Protein inventory of human MCF-7 breast cancer cells pooled across mitomycin C and decarbamoyl mitomycin C treatments [1-342 of 1028]

MCF-7 is a human luminal breast adenocarcinoma cell line that carries wild-type TP53. The cells were analysed untreated or after exposure to mitomycin C or its analogue 10-decarbamoyl mitomycin C, both of which crosslink the two strands of DNA. The conditions are combined here to describe the general protein content of the line, measured by label-free spectral counting.

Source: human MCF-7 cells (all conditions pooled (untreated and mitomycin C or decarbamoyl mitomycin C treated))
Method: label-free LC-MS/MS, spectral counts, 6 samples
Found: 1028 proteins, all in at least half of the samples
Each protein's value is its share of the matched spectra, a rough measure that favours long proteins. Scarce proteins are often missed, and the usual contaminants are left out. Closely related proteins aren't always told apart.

HSPB1 (Heat shock protein beta-1): 30000 ppm; KRT18 (Keratin, type I cytoskeletal 18): 26000 ppm; KRT8 (Keratin, type II cytoskeletal 8): 25000 ppm; KRT19 (Keratin, type I cytoskeletal 19): 22000 ppm; TUBB (Tubulin beta chain): 21000 ppm; ANXA2 (Annexin A2): 18000 ppm; FASN (Fatty acid synthase): 16000 ppm; VDAC1 (Non-selective voltage-gated ion channel VDAC1): 14000 ppm; MYH9 (Myosin-9): 11000 ppm; CLTC (Clathrin heavy chain 1): 11000 ppm; LMNA (Prelamin-A/C): 10000 ppm; EEF1A1 (Elongation factor 1-alpha 1): 9900 ppm; MYH14 (Myosin-14): 8800 ppm; HSPD1 (60 kDa heat shock protein, mitochondrial): 8700 ppm.
H4C1 (Histone H4): 8000 ppm; ATP5F1A (ATP synthase F(1) complex subunit alpha, mitochondrial): 7600 ppm; FLNA (Filamin-A): 7400 ppm; MACROH2A1 (Core histone macro-H2A.1): 7100 ppm; HSP90AA1 (Heat shock protein HSP 90-alpha): 6700 ppm; TUBB4B (Tubulin beta-4B chain): 6600 ppm; HSPA5 (Endoplasmic reticulum chaperone BiP): 6500 ppm; HSPA1A/HSPA1B (Heat shock 70 kDa protein 1A): 6200 ppm; CANX (Calnexin): 6100 ppm; MYOF (Myoferlin): 6000 ppm; RPN1 (Dolichyl-diphosphooligosaccharide--protein glycosyltransferase subunit 1): 5500 ppm; GANAB (Neutral alpha-glucosidase AB): 5400 ppm; ATIC (Bifunctional purine biosynthesis protein ATIC): 5400 ppm; VDAC2 (Non-selective voltage-gated ion channel VDAC2): 5300 ppm.
ATP5F1B (ATP synthase F(1) complex subunit beta, mitochondrial): 5200 ppm; NPM1 (Nucleophosmin): 5200 ppm; H1-5 (Histone H1.5): 5100 ppm; PHB1 (Prohibitin 1): 5000 ppm; UQCRC1 (Cytochrome b-c1 complex subunit 1, mitochondrial): 5000 ppm; EPPK1 (Epiplakin): 4900 ppm; ATP1A1 (Sodium/potassium-transporting ATPase subunit alpha-1): 4700 ppm; ACTB (Actin, cytoplasmic 1): 4600 ppm; DHX9 (ATP-dependent RNA helicase A): 4600 ppm; HNRNPU (Heterogeneous nuclear ribonucleoprotein U): 4500 ppm; H3-3A (Histone H3.3): 4400 ppm; RACK1 (Small ribosomal subunit protein RACK1): 4400 ppm; EEF2 (Elongation factor 2): 4400 ppm; XRCC6 (X-ray repair cross-complementing protein 6): 4200 ppm.
TUFM (Elongation factor Tu, mitochondrial): 4200 ppm; PKM (Pyruvate kinase PKM): 4200 ppm; HNRNPA2B1 (Heterogeneous nuclear ribonucleoproteins A2/B1): 4200 ppm; PLEC (Plectin): 4100 ppm; HSD17B10 (3-hydroxyacyl-CoA dehydrogenase type-2): 4000 ppm; IDH2 (Isocitrate dehydrogenase [NADP], mitochondrial): 3900 ppm; UBA1 (Ubiquitin-like modifier-activating enzyme 1): 3900 ppm; LMNB1 (Lamin-B1): 3700 ppm; DYNC1H1 (Cytoplasmic dynein 1 heavy chain 1): 3700 ppm; PDIA3 (Protein disulfide-isomerase A3): 3700 ppm; NCL (Nucleolin): 3600 ppm; GSN (Gelsolin): 3500 ppm; HSPA8 (Heat shock cognate 71 kDa protein): 3500 ppm; HNRNPH1 (Heterogeneous nuclear ribonucleoprotein H): 3400 ppm.
HNRNPK (Heterogeneous nuclear ribonucleoprotein K): 3400 ppm; P4HB (Protein disulfide-isomerase): 3300 ppm; ANXA1 (Annexin A1): 3300 ppm; SNRNP200 (U5 small nuclear ribonucleoprotein 200 kDa helicase): 3100 ppm; HSPA9 (Stress-70 protein, mitochondrial): 3000 ppm; HYOU1 (Hypoxia up-regulated protein 1): 3000 ppm; CFL1 (Cofilin-1): 2900 ppm; H2AC21 (Histone H2A type 2-B): 2900 ppm; CALR (Calreticulin): 2800 ppm; HSP90B1 (Endoplasmin): 2800 ppm; PFKL (ATP-dependent 6-phosphofructokinase, liver type): 2700 ppm; HSP90AB1 (Heat shock protein HSP 90-beta): 2700 ppm; ESYT1 (Extended synaptotagmin-1): 2700 ppm; CPNE3 (Copine-3): 2600 ppm.
PRKDC (DNA-dependent protein kinase catalytic subunit): 2600 ppm; ENO1 (Alpha-enolase): 2600 ppm; PDIA6 (Protein disulfide-isomerase A6): 2600 ppm; EEF1A2 (Elongation factor 1-alpha 2): 2600 ppm; RPN2 (Dolichyl-diphosphooligosaccharide--protein glycosyltransferase subunit 2): 2600 ppm; RPL4 (Large ribosomal subunit protein uL4): 2500 ppm; YWHAZ (14-3-3 protein zeta/delta): 2500 ppm; HADHA (Trifunctional enzyme subunit alpha, mitochondrial): 2500 ppm; ETFA (Electron transfer flavoprotein subunit alpha, mitochondrial): 2400 ppm; ANXA6 (Annexin A6): 2400 ppm; EIF4A1 (Eukaryotic initiation factor 4A-I): 2400 ppm; GAPDH (Glyceraldehyde-3-phosphate dehydrogenase): 2400 ppm; H1-2 (Histone H1.2): 2300 ppm; GCN1 (Stalled ribosome sensor GCN1): 2300 ppm.
ANXA4 (Annexin A4): 2300 ppm; G6PD (Glucose-6-phosphate 1-dehydrogenase): 2300 ppm; RNH1 (Ribonuclease inhibitor): 2300 ppm; SLC3A2 (Amino acid transporter heavy chain SLC3A2): 2300 ppm; FLNB (Filamin-B): 2200 ppm; PFKP (ATP-dependent 6-phosphofructokinase, platelet type): 2200 ppm; CTSD (Cathepsin D): 2100 ppm; RPL7A (Large ribosomal subunit protein eL8): 2100 ppm; SRSF1 (Serine/arginine-rich splicing factor 1): 2100 ppm; HNRNPM (Heterogeneous nuclear ribonucleoprotein M): 2100 ppm; HNRNPA1 (Heterogeneous nuclear ribonucleoprotein A1): 2000 ppm; MYH10 (Myosin-10): 2000 ppm; TUBB3 (Tubulin beta-3 chain): 2000 ppm; AARS1 (Alanine--tRNA ligase, cytoplasmic): 2000 ppm.
SRSF3 (Serine/arginine-rich splicing factor 3): 2000 ppm; GPD2 (Glycerol-3-phosphate dehydrogenase, mitochondrial): 2000 ppm; PHB2 (Prohibitin-2): 2000 ppm; PC (Pyruvate carboxylase, mitochondrial): 2000 ppm; IMMT (MICOS complex subunit MIC60): 1900 ppm; LGALS3 (Galectin-3): 1900 ppm; RPS8 (Small ribosomal subunit protein eS8): 1900 ppm; RUVBL1 (RuvB-like 1): 1900 ppm; FTSJ3 (pre-rRNA 2'-O-ribose RNA methyltransferase FTSJ3): 1900 ppm; HSD17B4 (Peroxisomal multifunctional enzyme type 2): 1900 ppm; UGDH (UDP-glucose 6-dehydrogenase): 1900 ppm; SF3B3 (Splicing factor 3B subunit 3): 1900 ppm; HNRNPH3 (Heterogeneous nuclear ribonucleoprotein H3): 1900 ppm; SHMT2 (Serine hydroxymethyltransferase, mitochondrial): 1800 ppm.
ARF1 (ADP-ribosylation factor 1): 1800 ppm; STOML2 (Stomatin-like protein 2, mitochondrial): 1800 ppm; DDX3X (ATP-dependent RNA helicase DDX3X): 1800 ppm; RCN2 (Reticulocalbin-2): 1800 ppm; PPIA (Peptidyl-prolyl cis-trans isomerase A): 1800 ppm; STARD10 (START domain-containing protein 10): 1800 ppm; COMT (Catechol O-methyltransferase): 1800 ppm; CALM1/CALM2/CALM3 (Calmodulin-1): 1800 ppm; VDAC3 (Non-selective voltage-gated ion channel VDAC3): 1700 ppm; DSP (Desmoplakin): 1700 ppm; RPL6 (Large ribosomal subunit protein eL6): 1600 ppm; MCCC2 (Methylcrotonoyl-CoA carboxylase beta chain, mitochondrial): 1600 ppm; RAN (GTP-binding nuclear protein Ran): 1600 ppm; EIF5A (Eukaryotic translation initiation factor 5A-1): 1600 ppm.
HNRNPA3 (Heterogeneous nuclear ribonucleoprotein A3): 1600 ppm; PCK2 (Phosphoenolpyruvate carboxykinase [GTP], mitochondrial): 1500 ppm; AHNAK (Neuroblast differentiation-associated protein AHNAK): 1500 ppm; RPLP2 (Large ribosomal subunit protein P2): 1500 ppm; EFTUD2 (116 kDa U5 small nuclear ribonucleoprotein component): 1500 ppm; PPIB (Peptidyl-prolyl cis-trans isomerase B): 1500 ppm; UQCRC2 (Cytochrome b-c1 complex subunit 2, mitochondrial): 1500 ppm; TRIM28 (Transcription intermediary factor 1-beta): 1500 ppm; MTHFD1 (C-1-tetrahydrofolate synthase, cytoplasmic): 1500 ppm; COX5A (Cytochrome c oxidase subunit 5A, mitochondrial): 1500 ppm; SERPINH1 (Serpin H1): 1400 ppm; RAB1B (Ras-related protein Rab-1B): 1400 ppm; C1QBP (Complement component 1 Q subcomponent-binding protein, mitochondrial): 1400 ppm; GNB2 (Guanine nucleotide-binding protein G(I)/G(S)/G(T) subunit beta-2): 1400 ppm.
CNPY2 (Protein canopy homolog 2): 1400 ppm; VCP (Transitional endoplasmic reticulum ATPase): 1400 ppm; PRDX3 (Thioredoxin-dependent peroxide reductase, mitochondrial): 1400 ppm; PSMD2 (26S proteasome non-ATPase regulatory subunit 2): 1400 ppm; LSS (Lanosterol synthase): 1400 ppm; DDOST (Dolichyl-diphosphooligosaccharide--protein glycosyltransferase 48 kDa subunit): 1400 ppm; PRDX6 (Peroxiredoxin-6): 1400 ppm; USP5 (Ubiquitin carboxyl-terminal hydrolase 5): 1400 ppm; COPA (Coatomer subunit alpha): 1400 ppm; DDX39A (ATP-dependent RNA helicase DDX39A): 1400 ppm; LRRC59 (Leucine-rich repeat-containing protein 59): 1400 ppm; APMAP (Adipocyte plasma membrane-associated protein): 1400 ppm; HMGB1 (High mobility group protein B1): 1300 ppm; APEX1 (DNA repair nuclease/redox regulator APEX1): 1300 ppm.
IMPDH2 (Inosine-5'-monophosphate dehydrogenase 2): 1300 ppm; LMAN2 (Vesicular integral-membrane protein VIP36): 1300 ppm; PYGB (Glycogen phosphorylase, brain form): 1300 ppm; EMC1 (ER membrane protein complex subunit 1): 1300 ppm; COPG1 (Coatomer subunit gamma-1): 1300 ppm; MYL6 (Myosin light polypeptide 6): 1300 ppm; SND1 (Staphylococcal nuclease domain-containing protein 1): 1300 ppm; TKT (Transketolase): 1300 ppm; ANXA5 (Annexin A5): 1300 ppm; CKAP4 (Cytoskeleton-associated protein 4): 1300 ppm; PTBP1 (Polypyrimidine tract-binding protein 1): 1300 ppm; ALDH18A1 (Delta-1-pyrroline-5-carboxylate synthase): 1200 ppm; WDR1 (WD repeat-containing protein 1): 1200 ppm; CD9 (CD9 antigen): 1200 ppm.
TUBA1C (Tubulin alpha-1C chain): 1200 ppm; RAB7A (Ras-related protein Rab-7a): 1200 ppm; BANF1 (Barrier-to-autointegration factor): 1200 ppm; GDI2 (Rab GDP dissociation inhibitor beta): 1200 ppm; APRT (Adenine phosphoribosyltransferase): 1200 ppm; MTCH2 (Mitochondrial carrier homolog 2): 1200 ppm; RPL18 (Large ribosomal subunit protein eL18): 1200 ppm; H1-4 (Histone H1.4): 1200 ppm; MATR3 (Matrin-3): 1200 ppm; ACLY (ATP-citrate synthase): 1200 ppm; MARS1 (Methionine--tRNA ligase, cytoplasmic): 1100 ppm; PPP1CA (Serine/threonine-protein phosphatase PP1-alpha catalytic subunit): 1100 ppm; SLC25A5 (ADP/ATP translocase 2): 1100 ppm; YWHAB (14-3-3 protein beta/alpha): 1100 ppm.
RBM14 (RNA-binding protein 14): 1100 ppm; FKBP4 (Peptidyl-prolyl cis-trans isomerase FKBP4): 1100 ppm; PRPF8 (Pre-mRNA-processing-splicing factor 8): 1100 ppm; LRPPRC (Leucine-rich PPR motif-containing protein, mitochondrial): 1100 ppm; PGAM1 (Phosphoglycerate mutase 1): 1100 ppm; PDXK (Pyridoxal kinase): 1100 ppm; TOP1 (DNA topoisomerase 1): 1100 ppm; PDCD6 (Programmed cell death protein 6): 1100 ppm; RCC1 (Regulator of chromosome condensation): 1100 ppm; STAT1 (Signal transducer and activator of transcription 1-alpha/beta): 1100 ppm; CYC1 (Cytochrome c1, heme protein, mitochondrial): 1100 ppm; TMED10 (Transmembrane emp24 domain-containing protein 10): 1100 ppm; PGK1 (Phosphoglycerate kinase 1): 1100 ppm; LONP1 (Lon protease homolog, mitochondrial): 1100 ppm.
SEC24C (Protein transport protein Sec24C): 1100 ppm; RPS5 (Small ribosomal subunit protein uS7): 1100 ppm; RPL5 (Large ribosomal subunit protein uL18): 1100 ppm; ATP2A2 (Sarcoplasmic/endoplasmic reticulum calcium ATPase 2): 1100 ppm; TPM4 (Tropomyosin alpha-4 chain): 1100 ppm; ERMP1 (Endoplasmic reticulum metallopeptidase 1): 1100 ppm; RPS2 (Small ribosomal subunit protein uS5): 1100 ppm; EPRS1 (Bifunctional glutamate/proline--tRNA ligase): 1100 ppm; ECHS1 (Enoyl-CoA hydratase, mitochondrial): 1100 ppm; ANP32E (Acidic leucine-rich nuclear phosphoprotein 32 family member E): 1100 ppm; COPB2 (Coatomer subunit beta'): 1100 ppm; PCBP1 (Poly(rC)-binding protein 1): 1000 ppm; XRCC5 (X-ray repair cross-complementing protein 5): 1000 ppm; KIF5B (Kinesin-1 heavy chain): 1000 ppm.
RUVBL2 (RuvB-like 2): 1000 ppm; CCT2 (T-complex protein 1 subunit beta): 1000 ppm; CAD (Multifunctional protein CAD): 1000 ppm; ACADVL (Very long-chain specific acyl-CoA dehydrogenase, mitochondrial): 1000 ppm; HSPH1 (Heat shock protein 105 kDa): 1000 ppm; CCDC47 (PAT complex subunit CCDC47): 1000 ppm; ALDOA (Fructose-bisphosphate aldolase A): 1000 ppm; SSBP1 (Single-stranded DNA-binding protein, mitochondrial): 1000 ppm; FBL (rRNA 2'-O-methyltransferase fibrillarin): 1000 ppm; PFN1 (Profilin-1): 1000 ppm; NUMA1 (Nuclear mitotic apparatus protein 1): 1000 ppm; KPNB1 (Importin subunit beta-1): 1000 ppm; IPO4 (Importin-4): 1000 ppm; NAP1L1 (Nucleosome assembly protein 1-like 1): 1000 ppm.
AGR2 (Anterior gradient protein 2 homolog): 990 ppm; RPSA (Small ribosomal subunit protein uS2): 990 ppm; TPI1 (Triosephosphate isomerase): 990 ppm; HNRNPF (Heterogeneous nuclear ribonucleoprotein F): 990 ppm; MCM3 (DNA replication licensing factor MCM3): 980 ppm; ISG15 (Ubiquitin-like protein ISG15): 980 ppm; TUBB4A (Tubulin beta-4A chain): 980 ppm; RPS4X (Small ribosomal subunit protein eS4, X isoform): 970 ppm; GNB1 (Guanine nucleotide-binding protein G(I)/G(S)/G(T) subunit beta-1): 970 ppm; GALK1 (Galactokinase): 970 ppm; NACA (Nascent polypeptide-associated complex subunit alpha, muscle-specific form): 970 ppm; POR (NADPH--cytochrome P450 reductase): 970 ppm; SAMM50 (Sorting and assembly machinery component 50 homolog): 960 ppm; LDHA (L-lactate dehydrogenase A chain): 950 ppm.
RPL8 (Large ribosomal subunit protein uL2): 940 ppm; UQCRH (Cytochrome b-c1 complex subunit 6, mitochondrial): 930 ppm; RPL3 (Large ribosomal subunit protein uL3): 920 ppm; ARF4 (ADP-ribosylation factor 4): 920 ppm; EPHX1 (Epoxide hydrolase 1): 920 ppm; PRDX2 (Peroxiredoxin-2): 920 ppm; TRA2B (Transformer-2 protein homolog beta): 920 ppm; MDH2 (Malate dehydrogenase, mitochondrial): 910 ppm; IARS2 (Isoleucine--tRNA ligase, mitochondrial): 910 ppm; HACD3 (Very-long-chain (3R)-3-hydroxyacyl-CoA dehydratase 3): 910 ppm; TOP2B (DNA topoisomerase 2-beta): 910 ppm; ATP1B1 (Sodium/potassium-transporting ATPase subunit beta-1): 910 ppm; CLIC1 (Chloride intracellular channel protein 1): 900 ppm; CRABP2 (Cellular retinoic acid-binding protein 2): 900 ppm.
HNRNPUL2 (Heterogeneous nuclear ribonucleoprotein U-like protein 2): 900 ppm; DSTN (Destrin): 890 ppm; CRABP1 (Cellular retinoic acid-binding protein 1): 890 ppm; TXNDC5 (Thioredoxin domain-containing protein 5): 890 ppm; CSNK2A1 (Casein kinase II subunit alpha): 890 ppm; RPLP0 (Large ribosomal subunit protein uL10): 890 ppm; NSDHL (Sterol-4-alpha-carboxylate 3-dehydrogenase, decarboxylating): 880 ppm; RPS23 (Small ribosomal subunit protein uS12): 880 ppm; COPB1 (Coatomer subunit beta): 880 ppm; SHMT1 (Serine hydroxymethyltransferase, cytosolic): 880 ppm; SRSF7 (Serine/arginine-rich splicing factor 7): 880 ppm; HNRNPR (Heterogeneous nuclear ribonucleoprotein R): 870 ppm; MCM7 (DNA replication licensing factor MCM7): 860 ppm; HMGB2 (High mobility group protein B2): 860 ppm.
RPL7 (Large ribosomal subunit protein uL30): 860 ppm; ANXA7 (Annexin A7): 860 ppm; RARS1 (Arginine--tRNA ligase, cytoplasmic): 850 ppm; PAPSS2 (Bifunctional 3'-phosphoadenosine 5'-phosphosulfate synthase 2): 850 ppm; LAMP2 (Lysosome-associated membrane glycoprotein 2): 850 ppm; PRMT1 (Protein arginine N-methyltransferase 1): 850 ppm; GARS1 (Glycine--tRNA ligase): 840 ppm; HNRNPCL3 (Heterogeneous nuclear ribonucleoprotein C-like 3): 840 ppm; CBX3 (Chromobox protein homolog 3): 830 ppm; SNRPD2 (Small nuclear ribonucleoprotein Sm D2): 830 ppm; H1-10 (Histone H1.10): 830 ppm; HNRNPC (Heterogeneous nuclear ribonucleoproteins C1/C2): 830 ppm; PDIA4 (Protein disulfide-isomerase A4): 830 ppm; PSMC3 (26S proteasome regulatory subunit 6A): 830 ppm.
SCCPDH (Saccharopine dehydrogenase-like oxidoreductase): 820 ppm; SFPQ (Splicing factor, proline- and glutamine-rich): 820 ppm; SUPT16H (FACT complex subunit SPT16): 810 ppm; SDHA (Succinate dehydrogenase [ubiquinone] flavoprotein subunit, mitochondrial): 810 ppm; IQGAP1 (Ras GTPase-activating-like protein IQGAP1): 810 ppm; TRAP1 (Heat shock protein 75 kDa, mitochondrial): 810 ppm; HADHB (Trifunctional enzyme subunit beta, mitochondrial): 800 ppm; TRIM25 (E3 ubiquitin/ISG15 ligase TRIM25): 800 ppm; EIF4A3 (Eukaryotic initiation factor 4A-III): 800 ppm; DKC1 (H/ACA ribonucleoprotein complex subunit DKC1): 800 ppm; GNAS (Guanine nucleotide-binding protein G(s) subunit alpha isoforms XLas): 800 ppm; GART (Trifunctional purine biosynthetic protein adenosine-3): 790 ppm; ATL3 (Atlastin-3): 790 ppm; DDX5 (Probable ATP-dependent RNA helicase DDX5): 790 ppm.
ITGA2 (Integrin alpha-2): 790 ppm; MOGS (Mannosyl-oligosaccharide glucosidase): 780 ppm; PCYOX1 (Prenylcysteine oxidase 1): 780 ppm; XPO1 (Exportin-1): 780 ppm; CCT3 (T-complex protein 1 subunit gamma): 780 ppm; OTUB1 (Ubiquitin thioesterase OTUB1): 780 ppm; TMED1 (Transmembrane emp24 domain-containing protein 1): 780 ppm; PSMD1 (26S proteasome non-ATPase regulatory subunit 1): 770 ppm; PPP2R1A (Serine/threonine-protein phosphatase 2A 65 kDa regulatory subunit A alpha isoform): 770 ppm; HMGA1 (High mobility group protein HMG-I/HMG-Y): 770 ppm; HNRNPL (Heterogeneous nuclear ribonucleoprotein L): 770 ppm; ETFB (Electron transfer flavoprotein subunit beta): 770 ppm; RPL12 (Large ribosomal subunit protein uL11): 760 ppm; PCBP2 (Poly(rC)-binding protein 2): 750 ppm.
SSRP1 (FACT complex subunit SSRP1): 750 ppm; TPD52 (Tumor protein D52): 750 ppm; ARMT1 (Damage-control phosphatase ARMT1): 740 ppm; TRA2A (Transformer-2 protein homolog alpha): 740 ppm; TUBB2B (Tubulin beta-2B chain): 740 ppm; ANXA11 (Annexin A11): 730 ppm; MGST1 (Microsomal glutathione S-transferase 1): 730 ppm; TSFM (Elongation factor Ts, mitochondrial): 720 ppm; ITGB1 (Integrin beta-1): 720 ppm; GSTM3 (Glutathione S-transferase Mu 3): 720 ppm; SMC3 (Structural maintenance of chromosomes protein 3): 720 ppm; RPL23 (Large ribosomal subunit protein uL14): 710 ppm; SUCLG1 (Succinate--CoA ligase [ADP/GDP-forming] subunit alpha, mitochondrial): 710 ppm; CEACAM5 (Cell adhesion molecule CEACAM5): 710 ppm.
NSF (Vesicle-fusing ATPase): 710 ppm; DNAJA2 (DnaJ homolog subfamily A member 2): 710 ppm; MYL12B/MYL12A (Myosin regulatory light chain 12B): 710 ppm; NME2 (Nucleoside diphosphate kinase B): 710 ppm; PRPF6 (Pre-mRNA-processing factor 6): 710 ppm; ACTN4 (Alpha-actinin-4): 710 ppm; RPS3A (Small ribosomal subunit protein eS1): 710 ppm; PSAP (Prosaposin): 710 ppm; PFN2 (Profilin-2): 700 ppm; DDX21 (Nucleolar RNA helicase 2): 700 ppm; PCNA (Proliferating cell nuclear antigen): 690 ppm; TMEM43 (Transmembrane protein 43): 690 ppm; RPS3 (Small ribosomal subunit protein uS3): 690 ppm; LPCAT1 (Lysophosphatidylcholine acyltransferase 1): 690 ppm.
DNM2 (Dynamin-2): 690 ppm; SRSF6 (Serine/arginine-rich splicing factor 6): 690 ppm; RAB5C (Ras-related protein Rab-5C): 690 ppm; CCT8 (T-complex protein 1 subunit theta): 680 ppm; NOP56 (Nucleolar protein 56): 680 ppm; YWHAQ (14-3-3 protein theta): 680 ppm.

Keratins 8, 18 and 19 rank among the most abundant proteins, as expected for a simple luminal epithelium. Next to them are the small heat shock protein HSPB1, tubulin, annexin A2 and fatty acid synthase, which is highly expressed in many breast cancer lines. Drug-treated and untreated cells are pooled in this ranking.